## Targeted polar metabolites in the intestine of adult zebrafish

Whole intestines were collected from adult zebrafish kept in autoclaved facility water as untreated controls in a study of how the gut microbiome shapes host metabolism. Polar metabolites were extracted and measured by HILIC liquid chromatography–mass spectrometry in positive ion mode against a fixed panel of about thirty compounds.

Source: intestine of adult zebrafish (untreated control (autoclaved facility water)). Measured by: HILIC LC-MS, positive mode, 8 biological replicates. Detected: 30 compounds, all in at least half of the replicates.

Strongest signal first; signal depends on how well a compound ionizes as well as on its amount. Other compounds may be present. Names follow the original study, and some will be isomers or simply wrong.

| Rank | Metabolite |
| --- | --- |
| 1 | Creatine |
| 2 | Betaine |
| 3 | Phosphocholine |
| 4 | CAR 2:0 |
| 5 | Carnitine |
| 6 | Adenosine |
| 7 | Citrulline |
| 8 | Hypoxanthine |
| 9 | Inosine |
| 10 | Phosphocreatine |
| 11 | Deoxycarnitine |
| 12 | Adenine |
| 13 | Guanine |
| 14 | N6,N6,N6-Trimethyllysine |
| 15 | Creatinine |
| 16 | Guanosine |
| 17 | Cytidine |
| 18 | 1-Methylhistidine |
| 19 | 3-Methylhistidine |
| 20 | Trigonelline |
| 21 | N-Acetylglucosamine |
| 22 | Urocanic acid |
| 23 | Cystathionine |
| 24 | Hexanoic acid |
| 25 | 2-Aminoadipic acid |
| 26 | 4-Aminobenzoic acid |
| 27 | 4-Guanidinobutanoic acid |
| 28 | Guanidinoacetic acid |
| 29 | Pyridoxal |
| 30 | Ureidopropionic acid |

Phosphocholine ranks third, higher than in most other zebrafish tissues measured with this panel. The whole intestine may include luminal contents, food residue and resident microbes alongside host tissue.